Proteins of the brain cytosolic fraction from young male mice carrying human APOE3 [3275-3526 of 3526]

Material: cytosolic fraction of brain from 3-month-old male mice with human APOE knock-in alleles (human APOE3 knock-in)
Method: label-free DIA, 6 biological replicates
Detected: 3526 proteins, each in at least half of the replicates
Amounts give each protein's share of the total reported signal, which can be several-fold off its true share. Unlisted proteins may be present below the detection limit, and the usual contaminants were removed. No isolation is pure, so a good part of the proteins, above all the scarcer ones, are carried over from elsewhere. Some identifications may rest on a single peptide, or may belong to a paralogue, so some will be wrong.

Rank	Gene	Protein id	Protein	Abundance (ppm)	Detected in	Annotated in
3275	Mrps26	Q80ZS3	Small ribosomal subunit protein mS26	6	3/6	mitochondrion
3276	C4b	P01029	Complement C4-B	6	6/6	secreted and cell surface
3277	Gskip	Q8BGR8	GSK3B-interacting protein	6	6/6	cytoplasm and nucleus
3278	Pum1	Q80U78	Pumilio homolog 1	6	3/6	cytoplasm and p-body
3279	Pank1	Q8K4K6	Pantothenate kinase 1	5.9	6/6	nucleus and nucleolus
3280	Tatdn1	Q6P8M1	Deoxyribonuclease TATDN1	5.9	3/6	nucleus
3281	Sec14l4	Q8R0F9	SEC14-like protein 4	5.9	3/6	
3282	Mrpl22	Q8BU88	Large ribosomal subunit protein uL22m	5.9	3/6	mitochondrion
3283	Ptprs	B0V2N1	Receptor-type tyrosine-protein phosphatase S	5.9	3/6	cell membrane and cell projection
3284	Shmt2	Q9CZN7	Serine hydroxymethyltransferase, mitochondrial	5.9	3/6	mitochondrion and cytoplasm
3285	Preb	Q9WUQ2	Guanine nucleotide-exchange factor SEC12	5.9	3/6	endoplasmic reticulum and nucleus
3286	Afdn	Q9QZQ1	Afadin	5.8	3/6	cell junction and adherens junction
3287	Tdrd7	Q8K1H1	Tudor domain-containing protein 7	5.8	3/6	cytoplasm
3288	Grcc10	O35127	Protein C10	5.8	3/6	cytoplasm
3289	Cdk5r2	O35926	Cyclin-dependent kinase 5 activator 2	5.7	3/6	cell membrane
3290	Bbs7	Q8K2G4	BBSome complex member BBS7	5.7	3/6	cell projection and cilium membrane
3291	Snrpa	Q62189	U1 small nuclear ribonucleoprotein A	5.7	3/6	nucleus
3292	Pkn1	P70268	Serine/threonine-protein kinase N1	5.7	3/6	cytoplasm and nucleus
3293	Rpl37a	P61514	Large ribosomal subunit protein eL43	5.7	3/6	cytoplasm
3294	Mtmr12	Q80TA6	Myotubularin-related protein 12	5.7	3/6	cytoplasm and sarcoplasmic reticulum
3295	Emc3	Q99KI3	ER membrane protein complex subunit 3	5.7	3/6	endoplasmic reticulum
3296	Tnfaip8l3	Q3TBL6	Tumor necrosis factor alpha-induced protein 8-like protein 3	5.7	3/6	cytoplasm and cell membrane
3297	Sdf2	Q9DCT5	Stromal cell-derived factor 2	5.6	6/6	secreted
3298	Xrn1	P97789	5'-3' exoribonuclease 1	5.6	6/6	cytoplasm
3299	Smarca4	Q3TKT4	SWI/SNF-related matrix-associated actin-dependent regulator of chromatin subfamily A member 4	5.6	3/6	nucleus
3300	Ctsz	Q9WUU7	Cathepsin Z	5.6	3/6	lysosome
3301	Usp32	F8VPZ3	Ubiquitin carboxyl-terminal hydrolase 32	5.6	3/6	Golgi
3302	Smarcd1	Q61466	SWI/SNF-related matrix-associated actin-dependent regulator of chromatin subfamily D member 1	5.6	6/6	nucleus
3303	Setd1a	E9PYH6	Histone-lysine N-methyltransferase SETD1A	5.5	3/6	nucleus and chromosome
3304	Efr3a	Q8BG67	Protein EFR3 homolog A	5.5	3/6	cell membrane and cytoplasm
3305	Nipa1	Q8BHK1	Magnesium transporter NIPA1	5.5	6/6	cell membrane and early endosome
3306	Mtnd4	P03911	NADH-ubiquinone oxidoreductase chain 4	5.5	6/6	mitochondrion
3307	Shpk	Q9D5J6	Sedoheptulokinase	5.4	3/6	cytoplasm
3308	Svop	Q8BFT9	Synaptic vesicle 2-related protein	5.4	3/6	cytoplasmic vesicle and secretory vesicle
3309	Stk38	Q91VJ4	Serine/threonine-protein kinase 38	5.4	3/6	nucleus and cytoplasm
3310	Mrpl44	Q9CY73	Large ribosomal subunit protein mL44	5.4	3/6	mitochondrion
3311	Mecp2	Q9Z2D6	Methyl-CpG-binding protein 2	5.3	6/6	nucleus
3312	Q9CRC3	Q9CRC3	UPF0235 protein C15orf40 homolog	5.3	5/6	
3313	Luc7l3	Q5SUF2	Luc7-like protein 3	5.3	3/6	nucleus
3314	Q9CYI0	Q9CYI0	Protein Njmu-R1	5.3	3/6	
3315	Smu1	Q3UKJ7	WD40 repeat-containing protein SMU1	5.3	3/6	cytoplasm and nucleus
3316	Sypl1	O09117	Synaptophysin-like protein 1	5.2	3/6	cytoplasmic vesicle membrane and melanosome
3317	C9orf72	Q6DFW0	Guanine nucleotide exchange factor C9orf72 homolog	5.2	3/6	nucleus and cytoplasm
3318	Dym	Q8CHY3	Dymeclin	5.2	3/6	cytoplasm and Golgi
3319	Nectin1	Q9JKF6	Nectin-1	5.1	4/6	cell membrane and cell junction
3320	Mrps31	Q61733	Small ribosomal subunit protein mS31	5.1	3/6	mitochondrion
3321	Cpne4	Q8BLR2	Copine-4	5.1	3/6	
3322	Siae	P70665	Sialate O-acetylesterase	5.1	3/6	lysosome and cytoplasm
3323	Ncln	Q8VCM8	BOS complex subunit NCLN	5	3/6	endoplasmic reticulum
3324	Golph3	Q9CRA5	Golgi phosphoprotein 3	5	3/6	Golgi and mitochondrion
3325	Smpd3	Q9JJY3	Sphingomyelin phosphodiesterase 3	5	3/6	Golgi and cell membrane
3326	Pars2	Q8CFI5	Probable proline--tRNA ligase, mitochondrial	4.9	3/6	mitochondrion
3327	Uqcrq	Q9CQ69	Cytochrome b-c1 complex subunit 8	4.9	3/6	mitochondrion
3328	Gabpa	Q00422	GA-binding protein alpha chain	4.9	6/6	nucleus
3329	Mzt2	Q9CQ25	Mitotic-spindle organizing protein 2	4.9	3/6	cytoplasm and cytoskeleton
3330	Fchsd2	Q3USJ8	F-BAR and double SH3 domains protein 2	4.9	6/6	cytoplasm and cell junction
3331	Bcar1	Q61140	Breast cancer anti-estrogen resistance protein 1	4.9	3/6	cell junction and focal adhesion
3332	Dennd5b	A2RSQ0	DENN domain-containing protein 5B	4.9	3/6	membrane
3333	Plekho2	Q8K124	Pleckstrin homology domain-containing family O member 2	4.9	3/6	
3334	Polr1d	P97304	DNA-directed RNA polymerases I and III subunit RPAC2	4.8	3/6	nucleus and nucleolus
3335	Ubxn4	Q8VCH8	UBX domain-containing protein 4	4.8	3/6	endoplasmic reticulum and nucleus
3336	Crybb1	Q9WVJ5	Beta-crystallin B1	4.8	3/6	
3337	Snx9	Q91VH2	Sorting nexin-9	4.8	3/6	cytoplasmic vesicle membrane and cell membrane
3338	Commd1	Q8K4M5	COMM domain-containing protein 1	4.8	3/6	nucleus and cytoplasm
3339	Sult1d1	Q3UZZ6	Sulfotransferase 1 family member D1	4.7	3/6	cytoplasm
3340	Rer1	Q9CQU3	Protein RER1	4.7	3/6	Golgi
3341	Usp34	Q6ZQ93	Ubiquitin carboxyl-terminal hydrolase 34	4.7	3/6	
3342	Prmt3	Q922H1	Protein arginine N-methyltransferase 3	4.7	3/6	cytoplasm and cytosol
3343	Avil	O88398	Advillin	4.7	3/6	cytoplasm and cytoskeleton
3344	Map3k7	Q62073	Mitogen-activated protein kinase kinase kinase 7	4.7	3/6	cytoplasm and cell membrane
3345	Uhrf2	Q7TMI3	E3 ubiquitin-protein ligase UHRF2	4.6	3/6	nucleus and chromosome
3346	Wnk3	Q80XP9	Serine/threonine-protein kinase WNK3	4.6	3/6	cytoplasm
3347	Dhrs1	Q99L04	Dehydrogenase/reductase SDR family member 1	4.6	3/6	endoplasmic reticulum
3348	Ppp1r3e	Q8BRJ4	Protein phosphatase 1 regulatory subunit 3E	4.6	5/6	
3349	Top1	Q04750	DNA topoisomerase 1	4.6	3/6	nucleus and nucleolus
3350	Rbck1	Q9WUB0	RanBP-type and C3HC4-type zinc finger-containing protein 1	4.6	3/6	
3351	Rab44	Q8CB87	Ras-related protein Rab-44	4.6	3/6	cell membrane
3352	Peg3	Q3URU2	Paternally-expressed gene 3 protein	4.6	3/6	nucleus and cytoplasm
3353	S100a11	P50543	Protein S100-A11	4.6	3/6	cytoplasm and nucleus
3354	Pgs1	Q8BHF7	CDP-diacylglycerol--glycerol-3-phosphate 3-phosphatidyltransferase, mitochondrial	4.6	3/6	mitochondrion
3355	Safb	D3YXK2	Scaffold attachment factor B1	4.5	3/6	nucleus
3356	Srsf7	Q8BL97	Serine/arginine-rich splicing factor 7	4.5	3/6	nucleus and cytoplasm
3357	Hcn2	O88703	Potassium/sodium hyperpolarization-activated cyclic nucleotide-gated channel 2	4.5	3/6	cell membrane
3358	Irf2bp2	E9Q1P8	Interferon regulatory factor 2-binding protein 2	4.5	4/6	cytoplasm and nucleus
3359	Sel1l	Q9Z2G6	Protein sel-1 homolog 1	4.4	3/6	endoplasmic reticulum
3360	Carns1	Q6ZPS2	Carnosine synthase 1	4.4	3/6	
3361	Icmt	Q9EQK7	Protein-S-isoprenylcysteine O-methyltransferase	4.4	6/6	endoplasmic reticulum
3362	Vps37a	Q8CHS8	Vacuolar protein sorting-associated protein 37A	4.4	6/6	late endosome membrane and nucleus
3363	Q9CWU4	Q9CWU4	UPF0690 protein C1orf52 homolog	4.4	3/6	
3364	Galt	Q03249	Galactose-1-phosphate uridylyltransferase	4.3	3/6	
3365	Flnc	Q8VHX6	Filamin-C	4.3	3/6	cytoplasm and membrane
3366	Elp5	Q99L85	Elongator complex protein 5	4.3	3/6	nucleus and cytoplasm
3367	Ngb	Q9ER97	Neuroglobin	4.3	3/6	cytoplasm and cytosol
3368	Tsc1	Q9EP53	Hamartin	4.3	3/6	lysosome and cytoplasm
3369	Cplx3	Q8R1B5	Complexin-3	4.3	6/6	synapse and cell membrane
3370	Rwdd4	Q9CPR1	RWD domain-containing protein 4	4.3	3/6	
3371	Cwc27	Q3TKY6	Spliceosome-associated protein CWC27 homolog	4.3	3/6	nucleus
3372	Dnph1	Q80VJ3	5-hydroxymethyl-dUMP N-hydrolase	4.3	3/6	cytoplasm and nucleus
3373	Pcid2	Q8BFV2	PCI domain-containing protein 2	4.2	3/6	cytoplasm and nucleus
3374	Taok2	Q6ZQ29	Serine/threonine-protein kinase TAO2	4.2	3/6	cytoplasmic vesicle membrane and cytoplasm
3375	Slc1a4	O35874	Neutral amino acid transporter A	4.2	3/6	membrane and melanosome
3376	Poldip2	Q91VA6	Polymerase delta-interacting protein 2	4.1	3/6	mitochondrion and nucleus
3377	Gstt2	Q61133	Glutathione S-transferase theta-2	4.1	3/6	cytoplasm and cytosol
3378	Smg8	Q8VE18	Nonsense-mediated mRNA decay factor SMG8	4.1	3/6	
3379	Nup62	Q63850	Nuclear pore glycoprotein p62	4.1	3/6	nucleus and nuclear pore complex
3380	Smarcd3	Q6P9Z1	SWI/SNF-related matrix-associated actin-dependent regulator of chromatin subfamily D member 3	4	3/6	nucleus
3381	Ag2	Q3UPL5	Uncharacterized protein C11orf96 homolog	4	3/6	cytoplasm
3382	Glcci1	Q8K3I9	Glucocorticoid-induced transcript 1 protein	4	3/6	
3383	Wwox	Q91WL8	WW domain-containing oxidoreductase	4	3/6	cytoplasm and nucleus
3384	Mtss1	Q8R1S4	Protein MTSS 1	4	3/6	cytoplasm and cytoskeleton
3385	Arhgef1	Q61210	Rho guanine nucleotide exchange factor 1	3.9	3/6	cytoplasm and membrane
3386	Ssh3	Q8K330	Protein phosphatase Slingshot homolog 3	3.9	3/6	cytoplasm and cytoskeleton
3387	Snrnp200	Q6P4T2	U5 small nuclear ribonucleoprotein 200 kDa helicase	3.9	3/6	nucleus
3388	Kdm1a	Q6ZQ88	Lysine-specific histone demethylase 1A	3.9	6/6	nucleus and chromosome
3389	Tbck	Q8BM85	TBC domain-containing protein kinase-like protein	3.9	3/6	cytoplasm and cytoskeleton
3390	Zranb2	Q9R020	Zinc finger Ran-binding domain-containing protein 2	3.9	3/6	nucleus
3391	Vps37b	Q8R0J7	Vacuolar protein sorting-associated protein 37B	3.8	3/6	late endosome membrane
3392	Rcc1	Q8VE37	Regulator of chromosome condensation	3.8	3/6	nucleus and chromosome
3393	H2az1	P0C0S6	Histone H2A.Z	3.8	5/6	nucleus and chromosome
3394	Tjp2	Q9Z0U1	Tight junction protein 2	3.8	3/6	cell junction and adherens junction
3395	Lmod3	E9QA62	Leiomodin-3	3.8	3/6	cytoplasm and myofibril
3396	Prkab2	Q6PAM0	5'-AMP-activated protein kinase subunit beta-2	3.8	3/6	
3397	Thyn1	Q91YJ3	Thymocyte nuclear protein 1	3.8	3/6	nucleus
3398	Nsun2	Q1HFZ0	RNA cytosine C(5)-methyltransferase NSUN2	3.7	3/6	nucleus and nucleolus
3399	Tlcd1	Q99JT6	TLC domain-containing protein 1	3.7	3/6	cell membrane
3400	Anapc4	Q91W96	Anaphase-promoting complex subunit 4	3.7	3/6	nucleus
3401	Ube2e3	P52483	Ubiquitin-conjugating enzyme E2 E3	3.7	3/6	nucleus and cytoplasm
3402	Slc9a1	Q61165	Sodium/hydrogen exchanger 1	3.6	3/6	cell membrane and basolateral cell membrane
3403	Ahi1	Q8K3E5	Jouberin	3.5	3/6	cytoplasm and cytoskeleton
3404	Ctdp1	Q7TSG2	RNA polymerase II subunit A C-terminal domain phosphatase	3.5	3/6	nucleus and cytoplasm
3405	Snx18	Q91ZR2	Sorting nexin-18	3.5	3/6	endomembrane system and endosome membrane
3406	D3Ertd751e	Q8BGN2	UPF0462 protein C4orf33 homolog	3.5	3/6	
3407	Ubr5	Q80TP3	E3 ubiquitin-protein ligase UBR5	3.5	3/6	nucleus and cytoplasm
3408	Mrps35	Q8BJZ4	Small ribosomal subunit protein mS35	3.4	3/6	mitochondrion
3409	Mrps25	Q9D125	Small ribosomal subunit protein mS25	3.4	3/6	mitochondrion
3410	Arid1b	E9Q4N7	AT-rich interactive domain-containing protein 1B	3.4	3/6	nucleus
3411	Rps29	P62274	Small ribosomal subunit protein uS14	3.3	6/6	cytoplasm and cytosol
3412	Dnajc3	Q91YW3	DnaJ homolog subfamily C member 3	3.3	3/6	endoplasmic reticulum
3413	Mical1	Q8VDP3	[F-actin]-monooxygenase MICAL1	3.3	3/6	cytoplasm and cytoskeleton
3414	Fnbp1l	Q8K012	Formin-binding protein 1-like	3.3	3/6	cytoplasm and cytoskeleton
3415	Tbr1	Q64336	T-box brain protein 1	3.3	6/6	nucleus
3416	Golga4	Q91VW5	Golgin subfamily A member 4	3.3	3/6	cytoplasm and Golgi
3417	Clgn	P52194	Calmegin	3.3	3/6	endoplasmic reticulum
3418	Tmem63c	Q8CBX0	Osmosensitive cation channel TMEM63C	3.3	3/6	endoplasmic reticulum and cell membrane
3419	Ssh1	Q76I79	Protein phosphatase Slingshot homolog 1	3.3	3/6	cytoplasm and cytoskeleton
3420	Nelfe	P19426	Negative elongation factor E	3.2	3/6	nucleus and chromosome
3421	Trpv2	Q9WTR1	Transient receptor potential cation channel subfamily V member 2	3.2	3/6	cell membrane and cytoplasm
3422	Gemin5	Q8BX17	Gem-associated protein 5	3.2	3/6	nucleus and nucleoplasm
3423	Mlip	Q5FW52	Muscular LMNA-interacting protein	3.1	6/6	nucleus and pml body
3424	Anpep	P97449	Aminopeptidase N	3.1	3/6	cell membrane
3425	Hars2	Q99KK9	Histidine--tRNA ligase, mitochondrial	3.1	3/6	mitochondrion
3426	Ttc8	Q8VD72	Tetratricopeptide repeat protein 8	3.1	3/6	cytoplasm and cytoskeleton
3427	Ptpn1	P35821	Tyrosine-protein phosphatase non-receptor type 1	3	3/6	endoplasmic reticulum
3428	Irs2	P81122	Insulin receptor substrate 2	3	5/6	cytoplasm and cytosol
3429	Dock7	Q8R1A4	Dedicator of cytokinesis protein 7	2.9	3/6	cell projection and axon
3430	Dpy30	Q99LT0	Protein dpy-30 homolog	2.9	6/6	nucleus and Golgi
3431	Ptma	P26350	Prothymosin alpha	2.9	3/6	nucleus
3432	Trim33	Q99PP7	E3 ubiquitin-protein ligase TRIM33	2.9	3/6	nucleus
3433	Usp25	P57080	Ubiquitin carboxyl-terminal hydrolase 25	2.8	3/6	cytoplasm and nucleus
3434	Nnt	Q61941	NAD(P) transhydrogenase, mitochondrial	2.8	3/6	mitochondrion
3435	Arpp21	Q9DCB4	cAMP-regulated phosphoprotein 21	2.8	3/6	cytoplasm
3436	Bin2	D3Z6Q9	Bridging integrator 2	2.8	3/6	cytoplasm and cell projection
3437	Ankrd17	Q99NH0	Ankyrin repeat domain-containing protein 17	2.8	3/6	cytoplasm and nucleus
3438	Clpx	Q9JHS4	ATP-dependent clpX-like chaperone, mitochondrial	2.8	3/6	mitochondrion
3439	Scn2b	Q56A07	Sodium channel regulatory subunit beta-2	2.7	3/6	cell membrane and cell projection
3440	Kank4	Q6P9J5	KN motif and ankyrin repeat domain-containing protein 4	2.7	3/6	cytoplasm
3441	Pnkp	Q9JLV6	Bifunctional polynucleotide phosphatase/kinase	2.7	3/6	nucleus
3442	Arid1a	A2BH40	AT-rich interactive domain-containing protein 1A	2.5	3/6	nucleus
3443	Top3b	Q9Z321	DNA topoisomerase 3-beta-1	2.4	3/6	
3444	Tbl1x	Q9QXE7	F-box-like/WD repeat-containing protein TBL1X	2.4	3/6	nucleus
3445	Zc3h4	Q6ZPZ3	Zinc finger CCCH domain-containing protein 4	2.4	3/6	chromosome
3446	Echdc2	Q3TLP5	Enoyl-CoA hydratase domain-containing protein 2, mitochondrial	2.4	3/6	mitochondrion
3447	Mettl13	Q91YR5	eEF1A lysine and N-terminal methyltransferase	2.4	3/6	cytoplasm and nucleus
3448	Sec61a1	P61620	Protein transport protein Sec61 subunit alpha isoform 1	2.4	5/6	endoplasmic reticulum
3449	Pon2	Q62086	Serum paraoxonase/arylesterase 2	2.4	3/6	membrane
3450	Ndufaf2	Q59J78	NADH dehydrogenase [ubiquinone] 1 alpha subcomplex assembly factor 2	2.3	3/6	mitochondrion
3451	Tmem175	Q9CXY1	Endosomal/lysosomal proton channel TMEM175	2.3	5/6	endosome membrane and lysosome
3452	Ikbkb	O88351	Inhibitor of nuclear factor kappa-B kinase subunit beta	2.3	3/6	cytoplasm and nucleus
3453	Itih4	A6X935	Inter alpha-trypsin inhibitor, heavy chain 4	2.2	3/6	secreted
3454	Sh3bp1	P55194	SH3 domain-binding protein 1	2.2	3/6	cell projection and cell junction
3455	Mrpl27	Q99N92	Large ribosomal subunit protein bL27m	2.2	3/6	mitochondrion
3456	Zc3h18	Q0P678	Zinc finger CCCH domain-containing protein 18	2.2	3/6	nucleus
3457	Arhgef33	Q8BW86	Rho guanine nucleotide exchange factor 33	2.1	3/6	
3458	Atad1	Q9D5T0	Outer mitochondrial transmembrane helix translocase	2.1	3/6	mitochondrion and peroxisome
3459	Cnn1	Q08091	Calponin-1	2.1	3/6	
3460	Sf3a2	Q62203	Splicing factor 3A subunit 2	2.1	3/6	nucleus
3461	Gprasp2	Q8BUY8	G-protein coupled receptor-associated sorting protein 2	2.1	3/6	
3462	Mtus2	Q3UHD3	Microtubule-associated tumor suppressor candidate 2 homolog	2.1	3/6	cytoplasm and cytoskeleton
3463	Sf3b5	Q923D4	Splicing factor 3B subunit 5	2.1	3/6	nucleus
3464	Strip2	Q8C9H6	Striatin-interacting proteins 2	2.1	3/6	cytoplasm
3465	Mtm1	Q9Z2C5	Myotubularin	2.1	3/6	cytoplasm and cell membrane
3466	Cacul1	Q8R0X2	CDK2-associated and cullin domain-containing protein 1	2.1	5/6	
3467	Bcl7a	Q9CXE2	B-cell CLL/lymphoma 7 protein family member A	2	3/6	
3468	Ydjc	Q14BV6	Carbohydrate deacetylase	2	3/6	
3469	Chchd1	Q9CQA6	Small ribosomal subunit protein mS37	2	3/6	mitochondrion and nucleus
3470	Neo1	P97798	Neogenin	2	3/6	cell membrane
3471	Ccar1	Q8CH18	Cell division cycle and apoptosis regulator protein 1	2	3/6	cytoplasm and perinuclear region
3472	Fbxo44	Q8BK26	F-box only protein 44	2	3/6	
3473	Kif3c	O35066	Kinesin-like protein KIF3C	2	3/6	cytoplasm and cytoskeleton
3474	Mon1b	Q8BMQ8	Vacuolar fusion protein MON1 homolog B	1.9	3/6	
3475	Szrd1	Q6NXN1	SUZ RNA-binding domain-containing	1.9	3/6	
3476	Ints3	Q7TPD0	Integrator complex subunit 3	1.9	3/6	nucleus and cytoplasm
3477	Marcksl1	P28667	MARCKS-related protein	1.9	4/6	cytoplasm and cytoskeleton
3478	Crebbp	P45481	Histone lysine acetyltransferase CREBBP	1.8	3/6	cytoplasm and nucleus
3479	Trmt61a	Q80XC2	tRNA (adenine(58)-N(1))-methyltransferase catalytic subunit TRMT61A	1.8	3/6	nucleus
3480	Zmpste24	Q80W54	CAAX prenyl protease 1 homolog	1.8	3/6	endoplasmic reticulum and nucleus
3481	Nup155	Q99P88	Nuclear pore complex protein Nup155	1.7	3/6	nucleus and nuclear pore complex
3482	Etfdh	Q921G7	Electron transfer flavoprotein-ubiquinone oxidoreductase, mitochondrial	1.7	3/6	mitochondrion
3483	Plpp6	Q9D4F2	Polyisoprenoid diphosphate/phosphate phosphohydrolase PLPP6	1.7	3/6	endoplasmic reticulum and nucleus
3484	Gan	Q8CA72	Gigaxonin	1.6	6/6	cytoplasm and cytoskeleton
3485	Nrgn	P60761	Neurogranin	1.6	4/6	cytoplasm and synapse
3486	Chga	P26339	Chromogranin-A	1.6	4/6	cytoplasmic vesicle and secretory vesicle
3487	Rrp1	P56183	Ribosomal RNA processing protein 1 homolog A	1.6	3/6	nucleus and nucleolus
3488	Nr3c1	P06537	Glucocorticoid receptor	1.6	5/6	cytoplasm and nucleus
3489	Scarb2	O35114	Lysosome membrane protein 2	1.6	3/6	lysosome
3490	Slc7a10	P63115	Asc-type amino acid transporter 1	1.5	3/6	cell membrane
3491	Cand2	Q6ZQ73	Cullin-associated NEDD8-dissociated protein 2	1.5	3/6	nucleus
3492	Bid	P70444	BH3-interacting domain death agonist	1.5	3/6	cytoplasm and mitochondrion
3493	Gipc3	Q8R5M0	PDZ domain-containing protein GIPC3	1.5	3/6	
3494	Mplkip	Q9D011	M-phase-specific PLK1-interacting protein	1.5	3/6	nucleus and cytoplasm
3495	Golga5	Q9QYE6	Golgin subfamily A member 5	1.5	3/6	Golgi
3496	Tspan2	Q922J6	Tetraspanin-2	1.4	3/6	membrane
3497	Dhx29	Q6PGC1	ATP-dependent RNA helicase DHX29	1.3	3/6	cytoplasm
3498	Unc119	Q9Z2R6	Protein unc-119 homolog A	1.3	3/6	cytoplasm and cytoskeleton
3499	Ufl1	Q8CCJ3	E3 UFM1-protein ligase 1	1.2	3/6	endoplasmic reticulum and cytoplasm
3500	Esyt1	Q3U7R1	Extended synaptotagmin-1	1.2	3/6	endoplasmic reticulum and cell membrane
3501	Klhdc9	Q3USL1	Kelch domain-containing protein 9	1.2	3/6	
3502	Igkc	P01837	Immunoglobulin kappa constant	1.1	3/6	
3503	Dcp1a	Q91YD3	mRNA-decapping enzyme 1A	1.1	3/6	cytoplasm and p-body
3504	Irf2bp1	Q8R3Y8	Interferon regulatory factor 2-binding protein 1	1.1	3/6	nucleus
3505	Agbl4	Q09LZ8	Cytosolic carboxypeptidase 6	1.1	3/6	cytoplasm and cytosol
3506	Spock2	Q9ER58	Testican-2	1.1	3/6	secreted and extracellular space
3507	Ccdc47	Q9D024	PAT complex subunit CCDC47	1.1	3/6	endoplasmic reticulum and rough endoplasmic reticulum membrane
3508	Asb3	Q9WV72	Ankyrin repeat and SOCS box protein 3	1.1	3/6	cytoplasm
3509	U2surp	Q6NV83	U2 snRNP-associated SURP motif-containing protein	1	3/6	nucleus
3510	Ythdf2	Q91YT7	YTH domain-containing family protein 2	1	4/6	cytoplasm and cytosol
3511	Serping1	P97290	Plasma protease C1 inhibitor	0.97	3/6	secreted
3512	P01843	P01843	Ig lambda-1 chain C region	0.97	3/6	
3513	Dnmt1	P13864	DNA (cytosine-5)-methyltransferase 1	0.97	3/6	nucleus and cytoplasm
3514	Mef2c	Q8CFN5	Myocyte-specific enhancer factor 2C	0.95	3/6	nucleus and cytoplasm
3515	Mycbp2	Q7TPH6	E3 ubiquitin-protein ligase MYCBP2	0.77	3/6	nucleus and cell projection
3516	Arnt2	Q61324	Aryl hydrocarbon receptor nuclear translocator 2	0.73	3/6	nucleus
3517	Plekhm2	Q80TQ5	Pleckstrin homology domain-containing family M member 2	0.7	3/6	cytoplasm and lysosome
3518	Fen1	P39749	Flap endonuclease 1	0.7	3/6	nucleus and nucleolus
3519	Prmt9	Q3U3W5	Protein arginine N-methyltransferase 9	0.69	3/6	cytoplasm
3520	Snrpf	P62307	Small nuclear ribonucleoprotein F	0.69	3/6	cytoplasm and cytosol
3521	Foxo3	Q9WVH4	Forkhead box protein O3	0.66	3/6	cytoplasm and cytosol
3522	Tsen34	Q8BMZ5	tRNA-splicing endonuclease subunit Sen34	0.56	3/6	nucleus and nucleolus
3523	Xrcc5	P27641	X-ray repair cross-complementing protein 5	0.5	3/6	nucleus and nucleolus
3524	Rprd2	Q6NXI6	Regulation of nuclear pre-mRNA domain-containing protein 2	0.35	3/6	
3525	Xpo6	Q924Z6	Exportin-6	0.32	3/6	nucleus and cytoplasm
3526	Lipa	Q9Z0M5	Lysosomal acid lipase/cholesteryl ester hydrolase	0.31	3/6	lysosome